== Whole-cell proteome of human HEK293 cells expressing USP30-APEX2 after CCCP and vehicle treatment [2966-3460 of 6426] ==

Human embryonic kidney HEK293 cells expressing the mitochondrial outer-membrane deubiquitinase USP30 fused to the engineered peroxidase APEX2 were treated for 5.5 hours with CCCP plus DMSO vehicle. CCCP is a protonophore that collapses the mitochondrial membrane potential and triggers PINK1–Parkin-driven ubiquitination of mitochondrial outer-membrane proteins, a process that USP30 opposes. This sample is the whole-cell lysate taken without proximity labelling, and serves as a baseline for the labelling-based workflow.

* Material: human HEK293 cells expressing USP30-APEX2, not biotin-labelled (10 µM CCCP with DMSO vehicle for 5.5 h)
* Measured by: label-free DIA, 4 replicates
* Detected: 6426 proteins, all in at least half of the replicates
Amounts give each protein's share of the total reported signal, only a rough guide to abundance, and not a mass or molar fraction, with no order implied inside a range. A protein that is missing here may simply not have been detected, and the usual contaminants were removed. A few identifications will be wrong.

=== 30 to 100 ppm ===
Gene name,Description
AAGAB,Alpha- and gamma-adaptin-binding protein p34
AARSD1,Alanyl-tRNA editing protein Aarsd1
AASS,"Alpha-aminoadipic semialdehyde synthase, mitochondrial"
AATF,Protein AATF
ABCC4,ATP-binding cassette sub-family C member 4
ABRAXAS2,BRISC complex subunit Abraxas 2
ABT1,Activator of basal transcription 1
ACAD11,Acyl-CoA dehydrogenase family member 11
ACSL1,Long-chain-fatty-acid--CoA ligase 1
ACTR10,Actin-related protein 10
ADD2,Beta-adducin
ADPGK,ADP-dependent glucokinase
AFG2A,ATPase family gene 2 protein homolog A
AGAP3,"Arf-GAP with GTPase, ANK repeat and PH domain-containing protein 3"
AKAP8,A-kinase anchor protein 8
ALG6,"Dolichyl pyrophosphate Man9GlcNAc2 alpha-1,3-glucosyltransferase"
ANK2,Ankyrin-2
ANK3,Ankyrin-3
ANKLE2,Ankyrin repeat and LEM domain-containing protein 2
ANKRD52,Serine/threonine-protein phosphatase 6 regulatory ankyrin repeat subunit C
ANXA4,Annexin A4
ARFGAP2,ADP-ribosylation factor GTPase-activating protein 2
ARIH1,E3 ubiquitin-protein ligase ARIH1
ARK2N,Protein ARK2N
ARL6IP4,ADP-ribosylation factor-like protein 6-interacting protein 4
ARPC1B,Actin-related protein 2/3 complex subunit 1B
ATG7,Ubiquitin-like modifier-activating enzyme ATG7
ATL2,Atlastin-2
ATM,Serine-protein kinase ATM
AUH,"Methylglutaconyl-CoA hydratase, mitochondrial"
B3GLCT,"Beta-1,3-glucosyltransferase"
BABAM1,BRISC and BRCA1-A complex member 1
BABAM2,BRISC and BRCA1-A complex member 2
BAG3,BAG family molecular chaperone regulator 3
BAIAP2,BAR/IMD domain-containing adapter protein 2
BAK1,Bcl-2 homologous antagonist/killer
BCAS3,BCAS3 microtubule associated cell migration factor
BCS1L,Mitochondrial chaperone BCS1
BID,BH3-interacting domain death agonist
BMP2K,BMP-2-inducible protein kinase
BNIP1,Vesicle transport protein SEC20
BOLA1,BolA-like protein 1
BPNT2,"Golgi-resident adenosine 3',5'-bisphosphate 3'-phosphatase"
BPTF,Nucleosome-remodeling factor subunit BPTF
BRD2,Bromodomain-containing protein 2
BRD8,Bromodomain-containing protein 8
BUD31,Protein BUD31 homolog
C2orf49,Ashwin
CA8,Carbonic anhydrase-related protein
CAND2,Cullin-associated NEDD8-dissociated protein 2
CBLL1,E3 ubiquitin-protein ligase Hakai
CBX8,Chromobox protein homolog 8
CCDC167,Coiled-coil domain-containing protein 167
CCDC174,Coiled-coil domain-containing protein 174
CCDC50,Coiled-coil domain-containing protein 50
CCDC59,Thyroid transcription factor 1-associated protein 26
CCNB1,G2/mitotic-specific cyclin-B1
CCZ1B/CCZ1,Vacuolar fusion protein CCZ1 homolog B
CDC16,Cell division cycle protein 16 homolog
CDKN2C,Cyclin-dependent kinase 4 inhibitor C
CDS2,Phosphatidate cytidylyltransferase 2
CEP131,Centrosomal protein of 131 kDa
CEP290,Centrosomal protein of 290 kDa
CHD1,Chromodomain-helicase-DNA-binding protein 1
CHD1L,Chromodomain-helicase-DNA-binding protein 1-like
CHEK2,Serine/threonine-protein kinase Chk2
CHM,Rab proteins geranylgeranyltransferase component A 1
CHMP4A,Charged multivesicular body protein 4a
CHP1,Calcineurin B homologous protein 1
CHRAC1,Chromatin accessibility complex protein 1
CKAP2,Cytoskeleton-associated protein 2
CLPTM1L,Lipid scramblase CLPTM1L
CNOT11,CCR4-NOT transcription complex subunit 11
CNOT9,CCR4-NOT transcription complex subunit 9
CNPY3,Protein canopy homolog 3
CPSF1,Cleavage and polyadenylation specificity factor subunit 1
CRYGD,Gamma-crystallin D
CSRP2,Cysteine and glycine-rich protein 2
CSTF2T,Cleavage stimulation factor subunit 2 tau variant
CWC27,Spliceosome-associated protein CWC27 homolog
CXorf38,Uncharacterized protein CXorf38
DAGLB,Diacylglycerol lipase-beta
DCAF11,DDB1- and CUL4-associated factor 11
DCAF8,DDB1- and CUL4-associated factor 8
DCAKD,Dephospho-CoA kinase domain-containing protein
DCK,Deoxycytidine kinase
DCP1A,mRNA-decapping enzyme 1A
DCTN6,Dynactin subunit 6
DCUN1D1,DCN1-like protein 1
DDX10,Probable ATP-dependent RNA helicase DDX10
DDX51,ATP-dependent RNA helicase DDX51
DDX55,ATP-dependent RNA helicase DDX55
DENND10,DENN domain-containing protein 10
DENND4C,DENN domain-containing protein 4C
DERA,Deoxyribose-phosphate aldolase
DERL2,Derlin-2
DHRS11,Dehydrogenase/reductase SDR family member 11
DHRS3,Short-chain dehydrogenase/reductase 3
DHX29,ATP-dependent RNA helicase DHX29
DHX40,Probable ATP-dependent RNA helicase DHX40
DHX8,ATP-dependent RNA helicase DHX8
DIAPH2,Protein diaphanous homolog 2
DIDO1,Death-inducer obliterator 1
DIS3L2,DIS3-like exonuclease 2
DLGAP5,Disks large-associated protein 5
DNAJC13,DnaJ homolog subfamily C member 13
DNASE2,Deoxyribonuclease-2-alpha
DNM3,Dynamin-3
DOHH,Deoxyhypusine hydroxylase
DPAGT1,UDP-N-acetylglucosamine--dolichyl-phosphate N-acetylglucosaminephosphotransferase
DPF2,Zinc finger protein ubi-d4
DPH1,2-(3-amino-3-carboxypropyl)histidine synthase subunit 1
DPH2,2-(3-amino-3-carboxypropyl)histidine synthase subunit 2
DSG2,Desmoglein-2
DXO,Decapping and exoribonuclease protein
EARS2,"Nondiscriminating glutamyl-tRNA synthetase EARS2, mitochondrial"
EHD1,EH domain-containing protein 1
EIF2D,Eukaryotic translation initiation factor 2D
ELAVL2,ELAV-like protein 2
EMC4,ER membrane protein complex subunit 4
ERG28,Ergosterol biosynthetic protein 28 homolog
ERLIN1,Erlin-1
EXOC1,Exocyst complex component 1
EXOC2,Exocyst complex component 2
EXOC3,Exocyst complex component 3
EXOC8,Exocyst complex component 8
FADD,FAS-associated death domain protein
FADS1,Acyl-CoA (8-3)-desaturase
FAIM,Fas apoptotic inhibitory molecule 1
FAM241A,Uncharacterized protein FAM241A
FASTKD5,"FAST kinase domain-containing protein 5, mitochondrial"
FDFT1,Squalene synthase
FHOD1,FH1/FH2 domain-containing protein 1
FKBP9,Peptidyl-prolyl cis-trans isomerase FKBP9
FNBP4,Formin-binding protein 4
FOCAD,Focadhesin
FOXK2,Forkhead box protein K2
GABPA,GA-binding protein alpha chain
GADD45GIP1,Large ribosomal subunit protein mL64
GAK,Cyclin-G-associated kinase
GALNT2,Polypeptide N-acetylgalactosaminyltransferase 2
GATAD2B,Transcriptional repressor p66-beta
GATB,"Glutamyl-tRNA(Gln) amidotransferase subunit B, mitochondrial"
GBE1,"1,4-alpha-glucan-branching enzyme"
GBF1,Golgi-specific brefeldin A-resistance guanine nucleotide exchange factor 1
GLB1,Beta-galactosidase
GLRX,Glutaredoxin-1
GM2A,Ganglioside GM2 activator
GMNN,Geminin
GNAI1,Guanine nucleotide-binding protein G(i) subunit alpha-1
GOPC,Golgi-associated PDZ and coiled-coil motif-containing protein
GPATCH4,G patch domain-containing protein 4
GPC1,Glypican-1
GRIPAP1,GRIP1-associated protein 1
GTF2A2,Transcription initiation factor IIA subunit 2
GTF3C4,General transcription factor 3C polypeptide 4
GTPBP3,"5-taurinomethyluridine-[tRNA] synthase subunit GTPB3, mitochondrial"
GUSB,Beta-glucuronidase
H1-5,Histone H1.5
HACD2,Very-long-chain (3R)-3-hydroxyacyl-CoA dehydratase 2
HAX1,HCLS1-associated protein X-1
HDAC6,Protein deacetylase HDAC6
HEATR1,HEAT repeat-containing protein 1
HEATR3,HEAT repeat-containing protein 3
HECTD1,E3 ubiquitin-protein ligase HECTD1
HIP1,Huntingtin-interacting protein 1
HLTF,Helicase-like transcription factor
HMG20A,High mobility group protein 20A
HNRNPLL,Heterogeneous nuclear ribonucleoprotein L-like
HOOK3,Protein Hook homolog 3
HPCAL1,Hippocalcin-like protein 1
HPF1,Histone PARylation factor 1
HSPA12A,Heat shock 70 kDa protein 12A
HSPA13,Heat shock 70 kDa protein 13
HSPA2,Heat shock-related 70 kDa protein 2
HTATIP2,Protein HTATIP2
ILK,Scaffold protein ILK
IMP3,U3 small nucleolar ribonucleoprotein protein IMP3
INCENP,Inner centromere protein
INF2,Inverted formin-2
INTS1,Integrator complex subunit 1
INTS3,Integrator complex subunit 3
IP6K1,Inositol hexakisphosphate kinase 1
IRF2BP1,Interferon regulatory factor 2-binding protein 1
ISCA2,"Iron-sulfur cluster assembly 2 homolog, mitochondrial"
ISCU,Iron-sulfur cluster assembly enzyme ISCU
ISY1,Pre-mRNA-splicing factor ISY1 homolog
KAT7,Histone acetyltransferase KAT7
KIF16B,Kinesin-like protein KIF16B
KIF4A,Chromosome-associated kinesin KIF4A
KTI12,Protein KTI12 homolog
KYAT3,Kynurenine--oxoglutarate transaminase 3
L2HGDH,"L-2-hydroxyglutarate dehydrogenase, mitochondrial"
L3HYPDH,Trans-3-hydroxy-L-proline dehydratase
LAMTOR3,Ragulator complex protein LAMTOR3
LAMTOR5,Ragulator complex protein LAMTOR5
LDAH,Lipid droplet-associated hydrolase
LEMD2,LEM domain-containing protein 2
LGALSL,Galectin-related protein
LLGL1,Lethal(2) giant larvae protein homolog 1
LMAN2L,VIP36-like protein
LPP,Lipoma-preferred partner
LRATD2,Protein LRATD2
LRBA,Lipopolysaccharide-responsive and beige-like anchor protein
LRRC57,Leucine-rich repeat-containing protein 57
LSG1,Large subunit GTPase 1 homolog
LSM14B,Protein LSM14 homolog B
LYPLAL1,Lysophospholipase-like protein 1
LYRM7,Complex III assembly factor LYRM7
LZTFL1,Leucine zipper transcription factor-like protein 1
MAN2B1,Lysosomal alpha-mannosidase
MAP3K7,Mitogen-activated protein kinase kinase kinase 7
MAP7D1,MAP7 domain-containing protein 1
MAP7D3,MAP7 domain-containing protein 3
MAPK9,Mitogen-activated protein kinase 9
MAPRE3,Microtubule-associated protein RP/EB family member 3
MAX,Protein max
MBD3,Methyl-CpG-binding domain protein 3
MBLAC2,Acyl-coenzyme A thioesterase MBLAC2
MBOAT7,Membrane-bound acylglycerophosphatidylinositol O-acyltransferase MBOAT7
MCU,"Calcium uniporter protein, mitochondrial"
MEAK7,MTOR-associated protein MEAK7
MED12,Mediator of RNA polymerase II transcription subunit 12
MED20,Mediator of RNA polymerase II transcription subunit 20
MED23,Mediator of RNA polymerase II transcription subunit 23
METTL13,eEF1A lysine and N-terminal methyltransferase
METTL16,RNA N(6)-adenosine-methyltransferase METTL16
METTL2B,tRNA N(3)-cytidine methyltransferase METTL2B
MFSD10,Major facilitator superfamily domain-containing protein 10
MIA3,Transport and Golgi organization protein 1 homolog
MICOS13,MICOS complex subunit MIC13
MIOS,GATOR2 complex protein MIOS
MNX1,Motor neuron and pancreas homeobox protein 1
MON2,Protein MON2 homolog
MORF4L2,Mortality factor 4-like protein 2
MPP1,55 kDa erythrocyte membrane protein
MRPL2,Large ribosomal subunit protein uL2m
MRPL20,Large ribosomal subunit protein bL20m
MRPL28,Large ribosomal subunit protein bL28m
MRPL3,Large ribosomal subunit protein uL3m
MRPL30,Large ribosomal subunit protein uL30m
MRPL40,Large ribosomal subunit protein mL40
MRPL48,Large ribosomal subunit protein mL48
MRPL57,Large ribosomal subunit protein mL63
MRPS12,Small ribosomal subunit protein uS12m
MRPS35,Small ribosomal subunit protein mS35
MRPS7,Small ribosomal subunit protein uS7m
MRTFB,Myocardin-related transcription factor B
MTA3,Metastasis-associated protein MTA3
MTHFS,5-formyltetrahydrofolate cyclo-ligase
MTOR,Serine/threonine-protein kinase mTOR
MTR,Methionine synthase
MVB12A,Multivesicular body subunit 12A
MYO1C,Unconventional myosin-Ic
MYO5A,Unconventional myosin-Va
NCAPD3,Condensin-2 complex subunit D3
NDC80,Kinetochore protein NDC80 homolog
NDUFA12,NADH dehydrogenase [ubiquinone] 1 alpha subcomplex subunit 12
NDUFA6,NADH dehydrogenase [ubiquinone] 1 alpha subcomplex subunit 6
NDUFA7,NADH dehydrogenase [ubiquinone] 1 alpha subcomplex subunit 7
NDUFB7,NADH dehydrogenase [ubiquinone] 1 beta subcomplex subunit 7
NDUFV3,"NADH dehydrogenase [ubiquinone] flavoprotein 3, mitochondrial"
NECAP1,Adaptin ear-binding coat-associated protein 1
NECTIN1,Nectin-1
NECTIN2,Nectin-2
NEDD4L,E3 ubiquitin-protein ligase NEDD4-like
NEK9,Serine/threonine-protein kinase Nek9
NELFB,Negative elongation factor B
NF1,Neurofibromin
NFYC,Nuclear transcription factor Y subunit gamma
NIFK,MKI67 FHA domain-interacting nucleolar phosphoprotein
NIPBL,Nipped-B-like protein
NISCH,Nischarin
NOL10,Nucleolar protein 10
NOP9,Nucleolar protein 9
NPC1,NPC intracellular cholesterol transporter 1
NR2C2AP,Nuclear receptor 2C2-associated protein
NRF1,Nuclear respiratory factor 1
NRM,Nurim
NUCB1,Nucleobindin-1
NUDCD3,NudC domain-containing protein 3
NUDT12,NAD-capped RNA hydrolase NUDT12
NUDT16,U8 snoRNA-decapping enzyme
NUDT4,Diphosphoinositol polyphosphate phosphohydrolase 2
NUP188,Nucleoporin NUP188
NUP35,Nucleoporin NUP35
OGA,Protein O-GlcNAcase
OR10T2/OR10X1,Olfactory receptor 10T2
ORC2,Origin recognition complex subunit 2
ORC3,Origin recognition complex subunit 3
ORC5,Origin recognition complex subunit 5
ORMDL3,ORM1-like protein 3
OSBPL11,Oxysterol-binding protein-related protein 11
P4HA2,Prolyl 4-hydroxylase subunit alpha-2
PACSIN3,Protein kinase C and casein kinase substrate in neurons protein 3
PAK1,Serine/threonine-protein kinase PAK 1
PAK1IP1,p21-activated protein kinase-interacting protein 1
PALM,Paralemmin-1
PAN2,PAN2-PAN3 deadenylation complex catalytic subunit PAN2
PANK4,4'-phosphopantetheine phosphatase
PARG,Poly(ADP-ribose) glycohydrolase
PARVA,Alpha-parvin
PAWR,PRKC apoptosis WT1 regulator protein
PCCA,"Propionyl-CoA carboxylase alpha chain, mitochondrial"
PCDH19,Protocadherin-19
PCYOX1L,Prenylcysteine oxidase 1-like
PDPK1,3-phosphoinositide-dependent protein kinase 1
PDZD8,PDZ domain-containing protein 8
PELO,Protein pelota homolog
PEX11B,Peroxisomal membrane protein 11B
PHF14,PHD finger protein 14
PHF8,Histone lysine demethylase PHF8
PHIP,PH-interacting protein
PHKA1,"Phosphorylase b kinase regulatory subunit alpha, skeletal muscle isoform"
PIGS,GPI-anchor transamidase component PIGS
PIK3C3,Phosphatidylinositol 3-kinase catalytic subunit type 3
PINX1,PIN2/TERF1-interacting telomerase inhibitor 1
PIP4K2B,Phosphatidylinositol 5-phosphate 4-kinase type-2 beta
PKN1,Serine/threonine-protein kinase N1
PKP4,Plakophilin-4
PLGRKT,Plasminogen receptor (KT)
PMF1,Polyamine-modulated factor 1
PML,Protein PML
PNMA2,Paraneoplastic antigen Ma2
POGLUT2,Protein O-glucosyltransferase 2
POGZ,Pogo transposable element with ZNF domain
POLR1B,DNA-directed RNA polymerase I subunit RPA2
POLR3C,DNA-directed RNA polymerase III subunit RPC3
POLR3E,DNA-directed RNA polymerase III subunit RPC5
POLR3F,DNA-directed RNA polymerase III subunit RPC6
POLRMT,"DNA-directed RNA polymerase, mitochondrial"
PON2,Serum paraoxonase/arylesterase 2
POP4,Ribonuclease P protein subunit p29
POP7,Ribonuclease P protein subunit p20
POU2F1,"POU domain, class 2, transcription factor 1"
PPIP5K2,Inositol hexakisphosphate and diphosphoinositol-pentakisphosphate kinase 2
PPP4R1,Serine/threonine-protein phosphatase 4 regulatory subunit 1
PPP6R3,Serine/threonine-protein phosphatase 6 regulatory subunit 3
PRKAA1,5'-AMP-activated protein kinase catalytic subunit alpha-1
PTDSS1,Phosphatidylserine synthase 1
PTER,N-acetyltaurine hydrolase
PTGES2,Prostaglandin E synthase 2
PTGR1,Prostaglandin reductase 1
PTGR2,Prostaglandin reductase 2
PTPRF,Receptor-type tyrosine-protein phosphatase F
PXMP2,Peroxisomal membrane protein 2
PYGM,"Glycogen phosphorylase, muscle form"
RAB11FIP1,Rab11 family-interacting protein 1
RAB32,Ras-related protein Rab-32
RAB6B,Ras-related protein Rab-6B
RABGAP1,Rab GTPase-activating protein 1
RABGGTB,Geranylgeranyl transferase type-2 subunit beta
RADX,RPA-related protein RADX
RBBP6,E3 ubiquitin-protein ligase RBBP6
RBM12B,RNA-binding protein 12B
RBM27,RNA-binding protein 27
RBM28,RNA-binding protein 28
RBM33,RNA-binding protein 33
RBM6,RNA-binding protein 6
RCOR3,REST corepressor 3
RDH14,Retinol dehydrogenase 14
RHOT1,Mitochondrial Rho GTPase 1
RIOX1,Ribosomal oxygenase 1
RIPK1,Receptor-interacting serine/threonine-protein kinase 1
RMDN1,Regulator of microtubule dynamics protein 1
RNF181,E3 ubiquitin-protein ligase RNF181
RNF214,RING finger protein 214
RPS6KB1,Ribosomal protein S6 kinase beta-1
RRAGC,Ras-related GTP-binding protein C
SCAMP1,Secretory carrier-associated membrane protein 1
SCCPDH,Saccharopine dehydrogenase-like oxidoreductase
SCPEP1,Retinoid-inducible serine carboxypeptidase
SCYL1,N-terminal kinase-like protein
SDF2L1,Stromal cell-derived factor 2-like protein 1
SEC11C,Signal peptidase complex catalytic subunit SEC11C
SEC24B,Protein transport protein Sec24B
SEC62,Translocation protein SEC62
SELENOO,"Protein adenylyltransferase SelO, mitochondrial"
SEPTIN6,Septin-6
SERF2,Small EDRK-rich factor 2
SERPINB7,Serpin B7
SFSWAP,"Splicing factor, suppressor of white-apricot homolog"
SFT2D3,Vesicle transport protein SFT2C
SFXN2,Sideroflexin-2
SH3PXD2B,SH3 and PX domain-containing protein 2B
SLC25A19,Mitochondrial thiamine pyrophosphate carrier
SLC25A20,Mitochondrial carnitine/acylcarnitine carrier protein
SLC37A4,Glucose-6-phosphate exchanger SLC37A4
SLC38A1,Sodium-coupled neutral amino acid symporter 1
SLC38A2,Sodium-coupled neutral amino acid symporter 2
SLC4A2,Anion exchange protein 2
SLTM,SAFB-like transcription modulator
SLX9,Ribosome biogenesis protein SLX9 homolog
SMPD4,Sphingomyelin phosphodiesterase 4
SNRNP27,U4/U6.U5 small nuclear ribonucleoprotein 27 kDa protein
SNX4,Sorting nexin-4
SOAT1,Sterol O-acyltransferase 1
SORT1,Sortilin
SPAG7,Sperm-associated antigen 7
SPCS1,Signal peptidase complex subunit 1
SPIRE1,Protein spire homolog 1
SRP19,Signal recognition particle 19 kDa protein
SSU72,RNA polymerase II subunit A C-terminal domain phosphatase SSU72
STAG1,Cohesin subunit SA-1
STARD3NL,STARD3 N-terminal-like protein
STEAP3,Metalloreductase STEAP3
STRN3,Striatin-3
STX8,Syntaxin-8
SWAP70,Switch-associated protein 70
SYNE2,Nesprin-2
SYNGR1,Synaptogyrin-1
SYNJ2BP,Synaptojanin-2-binding protein
TARBP1,tRNA (guanosine(18)-2'-O)-methyltransferase TARBP1
TASOR2,Protein TASOR 2
TATDN1,Deoxyribonuclease TATDN1
TBL2,Transducin beta-like protein 2
TBPL1,TATA box-binding protein-like 1
TCF25,Ribosome quality control complex subunit TCF25
TDRKH,Tudor and KH domain-containing protein
TEX264,Testis-expressed protein 264
TFCP2,Alpha-globin transcription factor CP2
THEM6,Protein THEM6
TIMELESS,Protein timeless homolog
TIMM21,Mitochondrial import inner membrane translocase subunit Tim21
TK1,"Thymidine kinase, cytosolic"
TLCD3A,TLC domain-containing protein 3A
TLE1,Transducin-like enhancer protein 1
TM9SF3,Transmembrane 9 superfamily member 3
TMED1,Transmembrane emp24 domain-containing protein 1
TMEM9,Proton-transporting V-type ATPase complex assembly regulator TMEM9
TMUB1,Transmembrane and ubiquitin-like domain-containing protein 1
TNRC6B,Trinucleotide repeat-containing gene 6B protein
TOX4,TOX high mobility group box family member 4
TPMT,Thiopurine S-methyltransferase
TRABD,TraB domain-containing protein
TRAM1,Translocating chain-associated membrane protein 1
TRAPPC2L,Trafficking protein particle complex subunit 2-like protein
TRIM33,E3 ubiquitin-protein ligase TRIM33
TRIP12,E3 ubiquitin-protein ligase TRIP12
TRMU,Mitochondrial tRNA-specific 2-thiouridylase 1
TRRAP,Transformation/transcription domain-associated protein
TSEN54,tRNA-splicing endonuclease subunit Sen54
TUBGCP3,Gamma-tubulin complex component 3
TXN2,"Thioredoxin, mitochondrial"
TXNDC9,Thioredoxin domain-containing protein 9
TXNRD2,"Thioredoxin reductase 2, mitochondrial"
UBE2A,Ubiquitin-conjugating enzyme E2 A
UBE2G1,Ubiquitin-conjugating enzyme E2 G1
UBE2S,Ubiquitin-conjugating enzyme E2 S
UBQLN4,Ubiquilin-4
UPF3B,Regulator of nonsense transcripts 3B
USP22,Ubiquitin carboxyl-terminal hydrolase 22
USP30,Ubiquitin carboxyl-terminal hydrolase 30
UTRN,Utrophin
VAC14,Protein VAC14 homolog
VAMP8,Vesicle-associated membrane protein 8
VIRMA,Protein virilizer homolog
VMP1,Vacuole membrane protein 1
VPS11,Vacuolar protein sorting-associated protein 11 homolog
VPS16,Vacuolar protein sorting-associated protein 16 homolog
VPS26B,Vacuolar protein sorting-associated protein 26B
VPS33A,Vacuolar protein sorting-associated protein 33A
VPS36,Vacuolar protein-sorting-associated protein 36
VPS45,Vacuolar protein sorting-associated protein 45
VPS51,Vacuolar protein sorting-associated protein 51 homolog
WASH3P/WASH2P,Putative WAS protein family homolog 3
WASHC3,WASH complex subunit 3
WDHD1,WD repeat and HMG-box DNA-binding protein 1
WDR11,WD repeat-containing protein 11
WDR26,WD repeat-containing protein 26
WDR33,pre-mRNA 3' end processing protein WDR33
WDR43,WD repeat-containing protein 43
WDR46,WD repeat-containing protein 46
WDR5,WD repeat-containing protein 5
WDR6,tRNA (34-2'-O)-methyltransferase regulator WDR6
WDR70,WD repeat-containing protein 70
WDR74,WD repeat-containing protein 74
WTAP,Pre-mRNA-splicing regulator WTAP
XAB2,Pre-mRNA-splicing factor SYF1
XPO6,Exportin-6
XRCC4,DNA repair protein XRCC4
XRN1,5'-3' exoribonuclease 1
YAP1,Transcriptional coactivator YAP1
YTHDF3,YTH domain-containing family protein 3
ZC3H13,Zinc finger CCCH domain-containing protein 13
ZC3H7B,Zinc finger CCCH domain-containing protein 7B
ZC3HC1,Zinc finger C3HC-type protein 1
ZMYM4,Zinc finger MYM-type protein 4
ZNF639,Zinc finger protein 639
ZNF771,Zinc finger protein 771
ZNF830,Zinc finger protein 830
ZNG1A,Zinc-regulated GTPase metalloprotein activator 1A
ZNHIT2,Zinc finger HIT domain-containing protein 2
ZW10,Centromere/kinetochore protein zw10 homolog
ZWILCH,Protein zwilch homolog